NP_001264306.1 (3-mercaptopyruvate sulfurtransferase) in Gallus gallus

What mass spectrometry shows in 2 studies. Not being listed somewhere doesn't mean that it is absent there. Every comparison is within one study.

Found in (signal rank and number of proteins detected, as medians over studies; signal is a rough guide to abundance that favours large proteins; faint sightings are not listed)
* upper beak epithelium — #600 of 1500 (1 study)
* DF-1 cells — #1000 of 2800 (1 study)
* DF-1 cells (Gallus gallus with Infectious bursal disease virus) — #1200 of 2900 (1 study)